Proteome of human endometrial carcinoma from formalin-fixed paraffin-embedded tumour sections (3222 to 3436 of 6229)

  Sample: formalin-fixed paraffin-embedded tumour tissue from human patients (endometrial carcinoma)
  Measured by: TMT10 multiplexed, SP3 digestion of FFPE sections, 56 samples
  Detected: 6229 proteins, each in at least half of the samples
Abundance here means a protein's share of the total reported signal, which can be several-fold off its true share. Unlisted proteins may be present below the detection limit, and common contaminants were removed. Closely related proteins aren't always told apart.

PBDC1 (Protein PBDC1) [Q9BVG4]: 53 ppm; CAMSAP1 (Calmodulin-regulated spectrin-associated protein 1) [Q5T5Y3]: 53 ppm; ALG5 (Dolichyl-phosphate beta-glucosyltransferase) [Q9Y673]: 53 ppm; KRR1 (KRR1 small subunit processome component homolog) [Q13601]: 53 ppm; IAH1 (Isoamyl acetate-hydrolyzing esterase 1 homolog) [Q2TAA2]: 53 ppm; OSBPL11 (Oxysterol-binding protein-related protein 11) [Q9BXB4]: 53 ppm; SULT1A1 (Sulfotransferase 1A1) [P50225]: 53 ppm; PDGFRB (Platelet-derived growth factor receptor beta) [P09619]: 53 ppm; UBQLN2 (Ubiquilin-2) [Q9UHD9]: 53 ppm; SNRPGP15 (Putative small nuclear ribonucleoprotein G-like protein 15) [A8MWD9]: 53 ppm; AAMP (Angio-associated migratory cell protein) [Q13685]: 53 ppm; RENBP (N-acylglucosamine 2-epimerase) [P51606]: 53 ppm; FIS1 (Mitochondrial fission 1 protein) [Q9Y3D6]: 53 ppm; COG8 (Conserved oligomeric Golgi complex subunit 8) [Q96MW5]: 53 ppm; RAB8B (Ras-related protein Rab-8B) [Q92930]: 53 ppm; PIK3R1 (Phosphatidylinositol 3-kinase regulatory subunit alpha) [P27986]: 53 ppm; GOPC (Golgi-associated PDZ and coiled-coil motif-containing protein) [Q9HD26]: 53 ppm; EHMT2 (Histone-lysine N-methyltransferase EHMT2) [Q96KQ7]: 53 ppm; MRPL19 (Large ribosomal subunit protein bL19m) [P49406]: 53 ppm; RRM2B (Ribonucleoside-diphosphate reductase subunit M2 B) [Q7LG56]: 53 ppm; DYNLL2 (Dynein light chain 2, cytoplasmic) [Q96FJ2]: 53 ppm; ALDH1L2 (Mitochondrial 10-formyltetrahydrofolate dehydrogenase) [Q3SY69]: 53 ppm; PTPRK (Receptor-type tyrosine-protein phosphatase kappa) [Q15262]: 53 ppm; GLTP (Glycolipid transfer protein) [Q9NZD2]: 53 ppm; SMARCB1 (SWI/SNF-related matrix-associated actin-dependent regulator of chromatin subfamily B member 1) [Q12824]: 53 ppm.
ECHDC1 (Ethylmalonyl-CoA decarboxylase) [Q9NTX5]: 53 ppm; PSMG2 (Proteasome assembly chaperone 2) [Q969U7]: 53 ppm; ZC3HC1 (Zinc finger C3HC-type protein 1) [Q86WB0]: 53 ppm; IFI30 (Gamma-interferon-inducible lysosomal thiol reductase) [P13284]: 53 ppm; USP4 (Ubiquitin carboxyl-terminal hydrolase 4) [Q13107]: 53 ppm; MSRA (Mitochondrial peptide methionine sulfoxide reductase) [Q9UJ68]: 53 ppm; STEEP1 (STING ER exit protein) [Q9H5V9]: 53 ppm; STAT5A (Signal transducer and activator of transcription 5A) [P42229]: 53 ppm; TLK2 (Serine/threonine-protein kinase tousled-like 2) [Q86UE8]: 52 ppm; HS1BP3 (HCLS1-binding protein 3) [Q53T59]: 52 ppm; CNOT10 (CCR4-NOT transcription complex subunit 10) [Q9H9A5]: 52 ppm; SELENOS (Selenoprotein S) [Q9BQE4]: 52 ppm; ZNF516 (Zinc finger protein 516) [Q92618]: 52 ppm; AFTPH (Aftiphilin) [Q6ULP2]: 52 ppm; EXOSC8 (Exosome complex component RRP43) [Q96B26]: 52 ppm; ARHGAP26 (Rho GTPase-activating protein 26) [Q9UNA1]: 52 ppm; CTPS2 (CTP synthase 2) [Q9NRF8]: 52 ppm; DICER1 (Endoribonuclease Dicer) [Q9UPY3]: 52 ppm; CCDC8 (Coiled-coil domain-containing protein 8) [Q9H0W5]: 52 ppm; SLC4A1AP (Kanadaptin) [Q9BWU0]: 52 ppm; PLXNA1 (Plexin-A1) [Q9UIW2]: 52 ppm; SAMD1 (Sterile alpha motif domain-containing protein 1) [Q6SPF0]: 52 ppm; STXBP3 (Syntaxin-binding protein 3) [O00186]: 52 ppm; NOC3L (Nucleolar complex protein 3 homolog) [Q8WTT2]: 52 ppm; PTPRJ (Receptor-type tyrosine-protein phosphatase eta) [Q12913]: 52 ppm.
CYB5B (Cytochrome b5 type B) [O43169]: 52 ppm; DHRS7B (Dehydrogenase/reductase SDR family member 7B) [Q6IAN0]: 52 ppm; ORC3 (Origin recognition complex subunit 3) [Q9UBD5]: 52 ppm; GRHL2 (Grainyhead-like protein 2 homolog) [Q6ISB3]: 52 ppm; CLDN3 (Claudin-3) [O15551]: 52 ppm; PLEKHM2 (Pleckstrin homology domain-containing family M member 2) [Q8IWE5]: 52 ppm; APIP (Methylthioribulose-1-phosphate dehydratase) [Q96GX9]: 52 ppm; KIF3B (Kinesin-like protein KIF3B) [O15066]: 52 ppm; PIWIL2 (Piwi-like protein 2) [Q8TC59]: 52 ppm; COMMD1 (COMM domain-containing protein 1) [Q8N668]: 52 ppm; LIMD1 (LIM domain-containing protein 1) [Q9UGP4]: 52 ppm; VTI1B (Vesicle transport through interaction with t-SNAREs homolog 1B) [Q9UEU0]: 52 ppm; PTGES2 (Prostaglandin E synthase 2) [Q9H7Z7]: 52 ppm; PPM1F (Protein phosphatase 1F) [P49593]: 52 ppm; POLR1A (DNA-directed RNA polymerase I subunit RPA1) [O95602]: 52 ppm; FOXO3 (Forkhead box protein O3) [O43524]: 52 ppm; CHCHD6 (MICOS complex subunit MIC25) [Q9BRQ6]: 51 ppm; BCAS2 (Pre-mRNA-splicing factor SPF27) [O75934]: 51 ppm; TIGAR (Fructose-2,6-bisphosphatase TIGAR) [Q9NQ88]: 51 ppm; DVL2 (Segment polarity protein dishevelled homolog DVL-2) [O14641]: 51 ppm; C2 (Complement C2) [P06681]: 51 ppm; DHX36 (ATP-dependent DNA/RNA helicase DHX36) [Q9H2U1]: 51 ppm; MALT1 (Mucosa-associated lymphoid tissue lymphoma translocation protein 1) [Q9UDY8]: 51 ppm; DPF2 (Zinc finger protein ubi-d4) [Q92785]: 51 ppm; PTGR2 (Prostaglandin reductase 2) [Q8N8N7]: 51 ppm.
BCAS3 (BCAS3 microtubule associated cell migration factor) [Q9H6U6]: 51 ppm; CYBB (NADPH oxidase 2) [P04839]: 51 ppm; RAB21 (Ras-related protein Rab-21) [Q9UL25]: 51 ppm; LIMCH1 (LIM and calponin homology domains-containing protein 1) [Q9UPQ0]: 51 ppm; DDX19B (ATP-dependent RNA helicase DDX19B) [Q9UMR2]: 51 ppm; RFC5 (Replication factor C subunit 5) [P40937]: 51 ppm; LARP4 (La-related protein 4) [Q71RC2]: 51 ppm; TP53RK (EKC/KEOPS complex subunit TP53RK) [Q96S44]: 51 ppm; THOC6 (THO complex subunit 6) [Q86W42]: 51 ppm; RFC2 (Replication factor C subunit 2) [P35250]: 51 ppm; PTGR3 (Prostaglandin reductase 3) [Q8N4Q0]: 51 ppm; BCKDHA (2-oxoisovalerate dehydrogenase subunit alpha, mitochondrial) [P12694]: 51 ppm; LXN (Latexin) [Q9BS40]: 51 ppm; CTR9 (RNA polymerase-associated protein CTR9 homolog) [Q6PD62]: 51 ppm; RBM8A (RNA-binding protein 8A) [Q9Y5S9]: 51 ppm; TTC38 (Tetratricopeptide repeat protein 38) [Q5R3I4]: 51 ppm; MAGI1 (Membrane-associated guanylate kinase, WW and PDZ domain-containing protein 1) [Q96QZ7]: 51 ppm; EFHD1 (EF-hand domain-containing protein D1) [Q9BUP0]: 51 ppm; SSR1 (Translocon-associated protein subunit alpha) [P43307]: 51 ppm; NCKAP1L (Nck-associated protein 1-like) [P55160]: 51 ppm; OCIAD1 (OCIA domain-containing protein 1) [Q9NX40]: 51 ppm; POLR3F (DNA-directed RNA polymerase III subunit RPC6) [Q9H1D9]: 51 ppm; SMAD4 (Mothers against decapentaplegic homolog 4) [Q13485]: 51 ppm; BCS1L (Mitochondrial chaperone BCS1) [Q9Y276]: 50 ppm; GNG12 (Guanine nucleotide-binding protein G(I)/G(S)/G(O) subunit gamma-12) [Q9UBI6]: 50 ppm.
MT1G (Metallothionein-1G) [P13640]: 50 ppm; ARMCX1 (Armadillo repeat-containing X-linked protein 1) [Q9P291]: 50 ppm; ATP2A3 (Sarcoplasmic/endoplasmic reticulum calcium ATPase 3) [Q93084]: 50 ppm; CYP51A1 (Lanosterol 14-alpha demethylase) [Q16850]: 50 ppm; F12 (Coagulation factor XII) [P00748]: 50 ppm; TPD52L1 (Tumor protein D53) [Q16890]: 50 ppm; CRYBG1 (Beta/gamma crystallin domain-containing protein 1) [Q9Y4K1]: 50 ppm; HRG (Histidine-rich glycoprotein) [P04196]: 50 ppm; HLA-DPB1 (HLA class II histocompatibility antigen, DP beta 1 chain) [P04440]: 50 ppm; UCHL5 (Ubiquitin carboxyl-terminal hydrolase isozyme L5) [Q9Y5K5]: 50 ppm; NDUFC2 (NADH dehydrogenase [ubiquinone] 1 subunit C2) [O95298]: 50 ppm; NCDN (Neurochondrin) [Q9UBB6]: 50 ppm; DTD1 (D-aminoacyl-tRNA deacylase 1) [Q8TEA8]: 50 ppm; SNF8 (Vacuolar-sorting protein SNF8) [Q96H20]: 50 ppm; SEL1L (Protein sel-1 homolog 1) [Q9UBV2]: 50 ppm; GPT2 (Alanine aminotransferase 2) [Q8TD30]: 50 ppm; RIF1 (Telomere-associated protein RIF1) [Q5UIP0]: 50 ppm; MBD2 (Methyl-CpG-binding domain protein 2) [Q9UBB5]: 50 ppm; XXYLT1 (Xyloside xylosyltransferase 1) [Q8NBI6]: 50 ppm; COPS7A (COP9 signalosome complex subunit 7a) [Q9UBW8]: 50 ppm; VPS35L (VPS35 endosomal protein-sorting factor-like) [Q7Z3J2]: 50 ppm; ACADSB (Short/branched chain specific acyl-CoA dehydrogenase, mitochondrial) [P45954]: 50 ppm; ITGB6 (Integrin beta-6) [P18564]: 50 ppm; NKTR (NK-tumor recognition protein) [P30414]: 50 ppm; MAX (Protein max) [P61244]: 50 ppm.
CGGBP1 (CGG triplet repeat-binding protein 1) [Q9UFW8]: 50 ppm; SULF1 (Extracellular sulfatase Sulf-1) [Q8IWU6]: 50 ppm; FOLR1 (Folate receptor alpha) [P15328]: 50 ppm; EXOSC5 (Exosome complex component RRP46) [Q9NQT4]: 50 ppm; NLN (Neurolysin, mitochondrial) [Q9BYT8]: 50 ppm; IMPA2 (Inositol monophosphatase 2) [O14732]: 50 ppm; OSTF1 (Osteoclast-stimulating factor 1) [Q92882]: 50 ppm; RALGAPA2 (Ral GTPase-activating protein subunit alpha-2) [Q2PPJ7]: 50 ppm; IFT172 (Intraflagellar transport protein 172 homolog) [Q9UG01]: 50 ppm; POF1B (Protein POF1B) [Q8WVV4]: 50 ppm; VPS8 (Vacuolar protein sorting-associated protein 8 homolog) [Q8N3P4]: 50 ppm; CASP6 (Caspase-6) [P55212]: 50 ppm; NXN (Nucleoredoxin) [Q6DKJ4]: 50 ppm; MIF (Macrophage migration inhibitory factor) [P14174]: 50 ppm; STAM2 (Signal transducing adapter molecule 2) [O75886]: 50 ppm; ARHGEF18 (Rho guanine nucleotide exchange factor 18) [Q6ZSZ5]: 50 ppm; DAZAP1 (DAZ-associated protein 1) [Q96EP5]: 50 ppm; MMRN2 (Multimerin-2) [Q9H8L6]: 50 ppm; ACTR1B (Beta-centractin) [P42025]: 49 ppm; MYADM (Myeloid-associated differentiation marker) [Q96S97]: 49 ppm; GPC1 (Glypican-1) [P35052]: 49 ppm; OTUD4 (OTU domain-containing protein 4) [Q01804]: 49 ppm; GIMAP1 (GTPase IMAP family member 1) [Q8WWP7]: 49 ppm; FAP (Prolyl endopeptidase FAP) [Q12884]: 49 ppm; ABL1 (Tyrosine-protein kinase ABL1) [P00519]: 49 ppm.
ITGB3 (Integrin beta-3) [P05106]: 49 ppm; EPB41L5 (Band 4.1-like protein 5) [Q9HCM4]: 49 ppm; DDX60 (Probable ATP-dependent RNA helicase DDX60) [Q8IY21]: 49 ppm; SFRP4 (Secreted frizzled-related protein 4) [Q6FHJ7]: 49 ppm; RBM5 (RNA-binding protein 5) [P52756]: 49 ppm; ARIH1 (E3 ubiquitin-protein ligase ARIH1) [Q9Y4X5]: 49 ppm; ATG16L1 (Autophagy-related protein 16-1) [Q676U5]: 49 ppm; UBE4B (Ubiquitin conjugation factor E4 B) [O95155]: 49 ppm; PCNT (Pericentrin) [O95613]: 49 ppm; ABCC4 (ATP-binding cassette sub-family C member 4) [O15439]: 49 ppm; DNASE2 (Deoxyribonuclease-2-alpha) [O00115]: 49 ppm; CDK4 (Cyclin-dependent kinase 4) [P11802]: 49 ppm; EFNB1 (Ephrin-B1) [P98172]: 49 ppm; ADO (2-aminoethanethiol dioxygenase) [Q96SZ5]: 49 ppm; STX4 (Syntaxin-4) [Q12846]: 49 ppm; BBX (HMG box transcription factor BBX) [Q8WY36]: 49 ppm; INTS7 (Integrator complex subunit 7) [Q9NVH2]: 49 ppm; PHF6 (PHD finger protein 6) [Q8IWS0]: 49 ppm; VPS11 (Vacuolar protein sorting-associated protein 11 homolog) [Q9H270]: 49 ppm; NDUFB10 (NADH dehydrogenase [ubiquinone] 1 beta subcomplex subunit 10) [O96000]: 49 ppm; WDFY1 (WD repeat and FYVE domain-containing protein 1) [Q8IWB7]: 49 ppm; SMG1 (Serine/threonine-protein kinase SMG1) [Q96Q15]: 49 ppm; FAM91A1 (Protein FAM91A1) [Q658Y4]: 49 ppm; SUN2 (SUN domain-containing protein 2) [Q9UH99]: 49 ppm; SHFL (Shiftless antiviral inhibitor of ribosomal frameshifting protein) [Q9NUL5]: 49 ppm.
TMEM245 (Transmembrane protein 245) [Q9H330]: 49 ppm; DNAJC17 (DnaJ homolog subfamily C member 17) [Q9NVM6]: 49 ppm; RCOR1 (REST corepressor 1) [Q9UKL0]: 49 ppm; SORL1 (Sortilin-related receptor) [Q92673]: 49 ppm; ALAD (Delta-aminolevulinic acid dehydratase) [P13716]: 49 ppm; CASKIN2 (Caskin-2) [Q8WXE0]: 49 ppm; RAB22A (Ras-related protein Rab-22A) [Q9UL26]: 49 ppm; GLB1 (Beta-galactosidase) [P16278]: 49 ppm; AP3S1 (AP-3 complex subunit sigma-1) [Q92572]: 49 ppm; NEDD4L (E3 ubiquitin-protein ligase NEDD4-like) [Q96PU5]: 49 ppm; MTMR6 (Phosphatidylinositol-3,5-bisphosphate 3-phosphatase MTMR6) [Q9Y217]: 49 ppm; HMGN5 (High mobility group nucleosome-binding domain-containing protein 5) [P82970]: 49 ppm; WDR77 (Methylosome protein WDR77) [Q9BQA1]: 49 ppm; SLC7A5 (Large neutral amino acids transporter small subunit 1) [Q01650]: 49 ppm; FNBP4 (Formin-binding protein 4) [Q8N3X1]: 48 ppm; RYBP (RING1 and YY1-binding protein) [Q8N488]: 48 ppm; ADISSP (Adipose-secreted signaling protein) [Q9GZN8]: 48 ppm; CDC40 (Pre-mRNA-processing factor 17) [O60508]: 48 ppm; GRK2 (Beta-adrenergic receptor kinase 1) [P25098]: 48 ppm; PSMG1 (Proteasome assembly chaperone 1) [O95456]: 48 ppm; TRAPPC9 (Trafficking protein particle complex subunit 9) [Q96Q05]: 48 ppm; MRPL24 (Large ribosomal subunit protein uL24m) [Q96A35]: 48 ppm; SPATA18 (Mitochondria-eating protein) [Q8TC71]: 48 ppm; POLR1G (DNA-directed RNA polymerase I subunit RPA34) [O15446]: 48 ppm; COPS7B (COP9 signalosome complex subunit 7b) [Q9H9Q2]: 48 ppm.
SUMO1 (Small ubiquitin-related modifier 1) [P63165]: 48 ppm; COL6A5 (Collagen alpha-5(VI) chain) [A8TX70]: 48 ppm; OARD1 (ADP-ribose glycohydrolase OARD1) [Q9Y530]: 48 ppm; NRP2 (Neuropilin-2) [O60462]: 48 ppm; RPS27 (Small ribosomal subunit protein eS27) [P42677]: 48 ppm; DECR2 (Peroxisomal 2,4-dienoyl-CoA reductase [(3E)-enoyl-CoA-producing]) [Q9NUI1]: 48 ppm; ETFDH (Electron transfer flavoprotein-ubiquinone oxidoreductase, mitochondrial) [Q16134]: 48 ppm; TRUB1 (Pseudouridylate synthase TRUB1) [Q8WWH5]: 48 ppm; AUH (Methylglutaconyl-CoA hydratase, mitochondrial) [Q13825]: 48 ppm; PGRMC2 (Membrane-associated progesterone receptor component 2) [O15173]: 48 ppm; NF2 (Merlin) [P35240]: 48 ppm; HSPB7 (Heat shock protein beta-7) [Q9UBY9]: 48 ppm; NRBP1 (Nuclear receptor-binding protein) [Q9UHY1]: 48 ppm; ZMYM4 (Zinc finger MYM-type protein 4) [Q5VZL5]: 48 ppm; C1orf198 (Uncharacterized protein C1orf198) [Q9H425]: 48 ppm.